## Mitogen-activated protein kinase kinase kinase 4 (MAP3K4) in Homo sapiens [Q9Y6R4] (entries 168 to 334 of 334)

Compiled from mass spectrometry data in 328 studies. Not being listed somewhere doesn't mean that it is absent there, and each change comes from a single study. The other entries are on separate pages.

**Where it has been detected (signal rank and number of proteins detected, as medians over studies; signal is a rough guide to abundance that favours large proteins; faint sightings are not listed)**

- ovarian clear cell carcinoma cells: no. 4000 of 6100 (1 study)
- NCI-H1975 cells: no. 4600 of 7900 (1 study)
- BT-20 cells: no. 4600 of 8100 (1 study)
- skin fibroblasts: no. 4400 of 7300 (2 studies, 2800 to 6100)
- Mast97 cells: no. 4800 of 8700 (1 study)
- fibroblasts (Homo sapiens with human cytomegalovirus): no. 4200 of 6600 (1 study)
- U-87 MG cells: no. 4600 of 7900 (2 studies, 4400 to 4800)
- MM.1S cells: no. 4400 of 7000 (3 studies, 4200 to 4900)
- Huh7 cells: no. 5400 of 10000 (2 studies, 5000 to 5700)
- MAST109 cells: no. 5000 of 8700 (1 study)
- cancer cell lines: no. 4300 of 6600 (1 study)
- HCT116 cells: no. 4600 of 7600 (8 studies, middle half 4200 to 4900)
- K029A cells: no. 4300 of 6300 (1 study)
- SK-MEL-2 cells: no. 4800 of 8000 (1 study)
- A549 cells (Homo sapiens with Simian adenovirus Y25 with Severe acute respiratory syndrome coronavirus 2): no. 4400 of 6400 (1 study)
- A549 cells: no. 4700 of 7500 (7 studies, 2700 to 5200)
- articular chondrocytes: no. 4700 of 7200 (1 study)
- trophectoderm-like cells: no. 5100 of 8600 (1 study)
- hESC-derived organoids: no. 4700 of 7200 (1 study)
- Ishikawa cells: no. 4600 of 6800 (1 study)
- A431 cells: no. 4900 of 7900 (1 study)
- SW1990 cells: no. 4700 of 7000 (1 study)
- HFFF-TERT fibroblasts (Homo sapiens with human cytomegalovirus): no. 4800 of 7300 (1 study)
- Huh7 cells (Homo sapiens with SARS coronavirus): no. 4500 of 6500 (1 study)
- Ramos cells: no. 4600 of 6700 (2 studies)
- SK-MEL-147 cells: no. 5000 of 8000 (1 study)
- Flp-In 293 cells: no. 4900 of 7700 (1 study)
- Flp-In T-REx 293 cells: no. 5100 of 8300 (1 study)
- SW1463 cells: no. 5200 of 8600 (1 study)
- fibroblasts: no. 4800 of 7300 (1 study)
- fibroblasts (Homo sapiens with Murine respirovirus): no. 4800 of 7300 (1 study)
- BLM cells: no. 5000 of 7700 (1 study)
- LPS141 cells: no. 4600 of 6600 (1 study)
- HUVEC: no. 5400 of 8900 (2 studies, 5100 to 5600)
- PSN1 cells: no. 5400 of 8900 (1 study)
- iPSC-derived dopaminergic neurons: no. 5300 of 8800 (1 study)
- SEM cells: no. 5200 of 8100 (1 study)
- liver sinusoidal endothelial cells: no. 4800 of 6800 (1 study)
- iPSC-derived neuronal cells: no. 5100 of 7600 (1 study)
- NCI-H660 cells: no. 5600 of 9500 (1 study)
- DLD-1 cells: no. 5600 of 9300 (2 studies, 5100 to 6100)
- cultured cancer cells: no. 5400 of 8300 (1 study)
- BT-549 cells: no. 5100 of 7500 (1 study)
- brain endothelial cells: no. 5500 of 8500 (1 study)
- MD55A3 cells: no. 5200 of 7700 (1 study)
- lentoid bodies: no. 5600 of 8700 (1 study)
- aortic endothelial cells: no. 5600 of 8600 (1 study)
- HEK293 Flp-In cells: no. 5600 of 8400 (1 study)
- NCI-H2030 cells: no. 5400 of 7900 (1 study)
- mobilized peripheral blood CD34+ cells: no. 5600 of 8300 (1 study)
- ARPE-19 cells: no. 5600 of 8300 (1 study)
- SW480 cells: no. 5500 of 7900 (1 study)
- LNCaP cells: no. 5800 of 8800 (1 study)
- iPSC-derived neural cells: no. 5700 of 8300 (1 study)
- liver endothelial cells: no. 5800 of 8400 (1 study)
- kidney endothelial cells: no. 5900 of 8500 (1 study)
- lung endothelial cells: no. 5900 of 8500 (1 study)
- COR-L24 cells: no. 5900 of 8500 (1 study)

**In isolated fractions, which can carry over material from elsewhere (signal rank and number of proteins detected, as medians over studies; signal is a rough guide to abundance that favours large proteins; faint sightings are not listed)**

- K562 cells, NP-40-soluble fraction: no. 1100 of 5400 (1 study)

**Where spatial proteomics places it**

- cytosol, including cytoskeleton: MCF7 cells
- cytoplasm: liver

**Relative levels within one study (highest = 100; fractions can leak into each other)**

- SK-BR-3 cells 100, HCC1954 cells 53, HCC1187 cells 53, LCC2 cells 52, down to HCC1937 cells 39
- induced pluripotent stem cells 100, HT-29 cells 63, RKO cells 48
- U2OS cells 100, HEK293T cells 82, RPE1 cells 80, HCT116 cells 55
- K562 cells 100, NCI-H1975 cells 52, Jurkat cells 51, LPS141 cells 48, down to NCI-H2030 cells 30
- PANC-1 cells 100, MIA PaCa-2 cells 49, SW1990 cells 23, Panc 10.05 cells 17, down to HPAC cells 16
- K562 cells 100, HEK293 cells 72, U2OS cells 50, Jurkat cells 22, down to LNCaP cells 8
- fractions of neural stem cells: cytosol 100, whole 83, nucleus 23
- K562 cells 100, MOLM-16 cells 42, NOMO-1 cells 35

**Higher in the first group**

- cultured human cells | STM METTL3 inhibitor vs DMSO | 1.3-fold (n=4)
- human HMC3 microglial cells | Torin2 (24 h) vs DMSO | 1.7-fold (n=3)
- human Huh7 hepatoma cells | MERS-CoV infection (24 h) vs mock | 1.3-fold (n=3)
- human K029A melanoma cells | chronic BRAF-inhibitor resistant vs parental, both DMSO-treated | 1.7-fold (n=3)
- primary human myotubes differentiated in culture from skeletal muscle myoblasts in serum-free medium | IGF1 supplementation vs none, day 3 of differentiation | 1.9-fold (n=4)
- primary human myotubes differentiated in culture from skeletal muscle myoblasts in serum-free medium | IGF1 supplementation vs none, day 5 of differentiation | 2-fold (n=4)
- primary human myotubes differentiated in culture from skeletal muscle myoblasts in serum-free medium | IGF1 supplementation vs none, day 7 of differentiation | 1.7-fold (n=4)
- primary human myotubes differentiated in culture from skeletal muscle myoblasts in serum-free medium | IGF1 supplementation vs none, day 8 of differentiation | 1.6-fold (n=4); this study has 4 more such comparisons
- human PC3 prostate cancer cells vs human RWPE-1 benign prostate epithelial cells | PC3 prostate cancer cells vs benign RWPE-1 cells, both in MEM | 2.1-fold (n=3)
- human SH-SY5Y neuroblastoma cells | differentiated vs undifferentiated, wild type | 2.4-fold (n=3)

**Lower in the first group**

- BRAF-inhibitor-resistant human A375R melanoma cells selected with PLX4032 vs human A375 melanoma cells | BRAF-inhibitor-resistant A375R vs parental A375, both DMSO-treated | 1.6-fold (n=4)
- primary B cells isolated from human peripheral blood and cultured | EBV infection (4 days) vs uninfected | 1.3-fold (n=3)
- 10-week cortical organoids differentiated from human induced pluripotent stem cells vs human induced pluripotent stem cells (UCLiOO017-A-1 line) | cortical organoids (IDMA medium) vs undifferentiated iPSCs | quantified only in iPSC (n=3)
- human H9 embryonic stem cells grown on Matrigel after passage on mouse feeder fibroblasts | DAP5 shRNA knockdown vs non-targeting shRNA | 1.7-fold (n=4)
- human embryonic stem cell-derived skeletal muscle myotubes (GENEA016 line) differentiated in culture | testosterone, follistatin and myokine cocktail combined vs untreated | 1.6-fold (n=3)
- human embryonic stem cell-derived skeletal muscle myotubes (GENEA016 line) differentiated in culture | follistatin vs untreated | 1.6-fold (n=3)
- proliferative early-passage human IMR90 lung fibroblasts | DMAG-17 (3 days) vs untreated | 2-fold (n=3)
- induced hepatocytes differentiated from human iPSCs in culture vs human induced pluripotent stem cells | induced hepatocytes vs iPSCs, both control | 3-fold (n=5)
- human hiPSC-derived Ngn2-induced neurons vs human hiPSCs | Ngn2-induced neurons (18 days) vs hiPSCs | 2.6-fold (n=2)
- H9 human embryonic stem cells differentiating into induced neurons by NGN2 induction | day 8 vs day 0 of neuronal differentiation | 1.6-fold (n=2)
- H9 human embryonic stem cells differentiating into induced neurons by NGN2 induction | day 10 vs day 0 of neuronal differentiation | 1.9-fold (n=2)
- H9 human embryonic stem cells differentiating into induced neurons by NGN2 induction | day 12 vs day 0 of neuronal differentiation | 1.5-fold (n=2)
- human iPSC-derived cells carrying doxycycline-inducible NGN2, cultured feeder-free | day 7 of neuronal induction vs undifferentiated iPSCs | 2.5-fold (n=3)
- human iPSC-derived cells carrying doxycycline-inducible NGN2, cultured feeder-free | day 14 of neuronal induction vs undifferentiated iPSCs | 2.4-fold (n=3)
- human iPSC-derived cardiomyocytes | day 60 vs day 5 of maturation, wild type | 2.3-fold (n=3)
- human iPSC-derived cardiomyocytes | day 60 vs day 5 of maturation, cTnC D65A mutant | 3.5-fold (n=3)
- human iPSC-derived endothelial cells vs human induced pluripotent stem cells | iPSC-derived endothelial cells (day 21) vs undifferentiated iPSCs | 1.8-fold (n=3)
- human KOLF2.1J iPSCs differentiated into neurons in culture | day 14 of neuronal differentiation vs undifferentiated iPSCs | 3-fold (n=5)
- human KOLF2.1J iPSCs differentiated into neurons in culture | day 28 of neuronal differentiation vs undifferentiated iPSCs | 2.8-fold (n=5)
- human Ff-I01 iPSCs differentiated into hepatocyte-like cells in 2D culture | day 7 of differentiation vs day 0 iPSCs | 2.3-fold (n=3)
- human Ff-I01 iPSCs differentiated into hepatocyte-like cells in 2D culture | day 9 of differentiation vs day 0 iPSCs | 2.2-fold (n=3)
- human Ff-I01 iPSCs differentiated into hepatocyte-like cells in 2D culture | day 11 of differentiation vs day 0 iPSCs | 2-fold (n=3)
- human Ff-I01 iPSCs differentiated into hepatocyte-like cells in 2D culture | day 13 of differentiation vs day 0 iPSCs | 1.9-fold (n=3); this study has 2 more such comparisons
- human K562 cells with SNORD127 gene inactivated | PMA vs untreated, in SNORD127-inactivated cells | 1.8-fold (n=3)
- human K562 cells with SNORD98 gene inactivated | PMA vs untreated, in SNORD98-inactivated cells | 1.6-fold (n=4)
- human K562 cells with SNORD91A gene inactivated | PMA vs untreated, in SNORD91A-inactivated cells | 1.8-fold (n=4)
- human MDA-MB-231 breast cancer cells | palbociclib (7 days) vs DMSO, in serum-containing medium | 1.4-fold (n=2)
- human MDA-MB-231 breast cancer cells | palbociclib (7 days) vs DMSO, serum-free medium for the last 24 h | 1.4-fold (n=3)
- human OMM2.5 uveal melanoma cells expressing Cas9 with a doxycycline-inducible CDS2 sgRNA | doxycycline-induced CDS2 knockout vs DMSO vehicle | 1.5-fold (n=3)
- human PANC-1 pancreatic cancer cells | RMC-7977 (168 h) vs DMSO | 1.5-fold (n=3)
- pancreatic cells differentiated in vitro from human embryonic stem cell line HUES8 | day 59 duct-like organoids vs day 13 pancreatic progenitors | 1.3-fold (n=3)
- human PaTu-8902 pancreatic cancer cells | 500 nM brequinar (7 days) vs DMSO | 1.4-fold (n=3)
- human PaTu-8902 pancreatic cancer cells | 5 uM brequinar (7 days) vs DMSO | 1.3-fold (n=3)
- human ReNcell neural stem cells differentiated into neurons | day 3 vs day 0 of neuronal induction, 2D culture | 1.7-fold (n=2)
- human ReNcell neural stem cells differentiated into neurons | day 8 vs day 0 of neuronal induction, 2D culture | 2.7-fold (n=2)
- human ReNcell neural stem cells differentiated into neurons | day 18 vs day 0 of neuronal induction, 2D culture | 2.8-fold (n=2)
- human ReNcell neural stem cells differentiated into neurons | day 8 vs day 0 of neuronal induction, 3D culture | 1.4-fold (n=2)
- human U251 glioblastoma cells under continuous temozolomide treatment | temozolomide for 6 days vs untreated | 1.8-fold (n=5)
- human U251 glioblastoma cells under continuous temozolomide treatment | temozolomide for 10 days vs untreated | 1.5-fold (n=5)
- human UM-Chor1 chordoma cells expressing Cas9 | TBXT-inhibiting DARPin D4 vs control DARPin E3_5, both with non-targeting sgRNA | 1.9-fold (n=3)
- human UM-Chor1 chordoma cells expressing Cas9 | TBXT-inhibiting DARPin D4 vs control DARPin E3_5, both with IGFBP3 knockout | 1.9-fold (n=3)
- human WI-38 fibroblast cells | aging vs control | 2.5-fold

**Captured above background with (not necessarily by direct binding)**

- anti-ARID1A co-immunoprecipitations from human HBLAK urothelial cells | ARID1A antibody pull-down vs IgG control | quantified only in ARID1A IP (n=3)
- XO44 probe pull-downs from human HEK293T cells | XO44 probe pull-down vs no-probe control | 9.9-fold (n=2)
- XO44 kinase-probe pull-downs from human HEK293T cells | XO44 probe vs no probe | quantified only in probe only (n=2)
- antibody pull-downs from human iPSC-derived induced neurons (iNeurons) at day 17 | anti-TBK1 (Abcam) pull-down vs IgG control | quantified only in TBK1 Abcam (n=2)
- probe-labelled proteins enriched by NeutrAvidin pull-down from human Jurkat cells | probe XO44 (2 µM, 1 h) vs DMSO | 6.6-fold (n=3)
- probe-labelled proteins enriched by NeutrAvidin pull-down from human Jurkat cells | probe 5c (2 µM, 1 h) vs DMSO | 4.7-fold (n=3)
- anti-IgG, anti-CXXC1 and anti-SETD1 immunoprecipitations from human multiple myeloma cells | CXXC1 pull-down vs IgG control | quantified only in CXXC1 IP (n=4)
- streptavidin pull-downs from human MV4-11 cells | XO44 probe vs DMSO without probe | quantified only in MV4-11 XO44 (n=2)
- XO44 probe pull-downs from human MV4-11 cells | XO44 probe vs no-probe vehicle | 13-fold (n=2)
- XO44 probe pull-downs from human MV4-11 cells | XO44 probe vs no probe | 29-fold (n=2)
- XO44 probe pull-downs from human MV4-11 cells | 1 µM XO44 probe vs no probe (DMSO only) | 26-fold (n=2)
- streptavidin pull-downs from human RPE1 cells | XO44 probe vs DMSO without probe | quantified only in RPE1 XO44 (n=2)
- anti-ARID1A co-immunoprecipitations from human UROtsa urothelial cells | ARID1A antibody pull-down vs IgG control | quantified only in ARID1A IP (n=3)

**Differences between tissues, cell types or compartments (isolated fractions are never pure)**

- Homo sapiens CD4+ T cells | nucleus vs cytosol, resting cells | 3-fold lower (n=3)
- Homo sapiens CD4+ T cells | membrane/organelle fraction vs cytosol, resting cells | 2.6-fold lower (n=3)
- Homo sapiens | fibroblasts vs iPSCs | 1.5-fold lower (n=3)
- human HEK293T cells expressing cleavable epitope-tagged REEP5 | microsomes vs cell lysate | 1.4-fold lower (n=3)
- Homo sapiens | HT-29 cells vs iPSCs | 1.5-fold lower (n=3)
- human neural stem cells | nucleus vs whole cell input | 2.8-fold lower (n=4)
- human neural stem cells | nucleus vs cytosol | 4.1-fold lower (n=4)
- Homo sapiens | RKO cells vs iPSCs | 2-fold lower (n=3)

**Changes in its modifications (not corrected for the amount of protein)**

- S1228 phosphorylation (Q9Y6R4): human RPE1 epithelial cells | DYRK1B-SFB overexpression (doxycycline, 36 h) vs DYRK1B control line | 1.7-fold lower (n=2)
- S1248 phosphorylation (Q9Y6R4): human 59M ovarian cancer cells | CT45 siRNA vs control siRNA, untreated | 1.9-fold higher (n=4)
- S1252 phosphorylation (Q9Y6R4): human NCI-H358 lung cancer cells | MRTX1257 (72 h) vs DMSO | 1.5-fold lower (n=4)
- S1252 phosphorylation (Q9Y6R4): human HEL erythroleukemia cells carrying JAK2 V617F | YBX1 shRNA knockdown vs non-targeting shRNA | 4.4-fold lower (n=4)
- S1252 phosphorylation (Q9Y6R4): human MCF7 breast cancer cells | long-term estrogen-deprived (LTED) vs parental, both serum-starved and unstimulated | 6-fold higher (n=3)
- S1252 phosphorylation (Q9Y6R4): human PANC-1 pancreatic carcinoma cells | vvDD-IL2 vaccinia virus infection vs mock | 1.6-fold lower (n=4)
- S1252 phosphorylation (Q9Y6R4): differentiated human SGBS adipocytes at day 12 vs human SGBS preadipocytes | differentiated adipocytes (solvent) vs preadipocytes | 2.1-fold higher (n=4)
- S1252 phosphorylation (Q9Y6R4): human SW837 colorectal cancer cells | MRTX1257 (72 h) vs DMSO | 1.4-fold lower (n=4)
- S1485 phosphorylation (Q9Y6R4): human DLD-1 cells | 10% serum (10 min) vs untreated | 27-fold higher (n=4)
- S178 phosphorylation (Q9Y6R4): human ML-1 cells | 10% serum (10 min) vs untreated | 24-fold lower (n=4)
- S253 phosphorylation (Q9Y6R4): human retinal pigment epithelial cells | okadaic acid vs untreated | 6.5-fold higher (n=3)
- S431 phosphorylation (Q9Y6R4): human cardiac myocytes (HCM) in culture | 10% serum (10 min) vs untreated | 1.6-fold lower (n=4)
- S431 phosphorylation (Q9Y6R4): human NCI-H358 lung cancer cells | MRTX1257 (24 h) vs DMSO | 1.6-fold lower (n=4)
- S431 phosphorylation (Q9Y6R4): human NCI-H358 lung cancer cells | MRTX1257 (72 h) vs DMSO | 1.7-fold lower (n=4)
- S431 phosphorylation (Q9Y6R4): human ML-1 cells | 10% serum (10 min) vs untreated | 1.6-fold lower (n=4)
- S431 phosphorylation (Q9Y6R4): human PANC-1 pancreatic carcinoma cells | vvDD-IL2 vaccinia virus infection vs mock | 1.6-fold lower (n=4)
- S431 phosphorylation (Q9Y6R4): human SW837 colorectal cancer cells | MRTX1257 (24 h) vs DMSO | 1.5-fold lower (n=4)
- S499 phosphorylation (Q9Y6R4): washed blood platelets from healthy adult volunteers | CRP-XL (10 µg/ml, 5 min) vs resting | 2.6-fold higher (n=5)
- S499 phosphorylation (Q9Y6R4): human retinal pigment epithelial cells | USP7 inhibitor (4 h) vs untreated | 1.4-fold lower (n=2)
- S499 phosphorylation (Q9Y6R4): human retinal pigment epithelial cells | okadaic acid vs untreated | 2-fold lower (n=3)
- T1494 phosphorylation (Q9Y6R4): human cardiac myocytes (HCM) in culture | 10% serum (10 min) vs untreated | 2.1-fold lower (n=4)
- T1494 phosphorylation (Q9Y6R4): human HaCaT cells | 10% serum (10 min) vs untreated | 19-fold lower (n=4)
- T1494 phosphorylation (Q9Y6R4): human ML-1 cells | 10% serum (10 min) vs untreated | 13-fold lower (n=4)
- T447 phosphorylation (Q9Y6R4): human NCI-H358 lung cancer cells | MRTX1257 (72 h) vs DMSO | 1.4-fold lower (n=4)
- Y138 phosphotyrosine (Q9Y6R4): human TMD8 lymphoma cells expressing BTK | BTK L528W vs wild-type BTK, both DMSO-treated | 1.3-fold higher (n=2)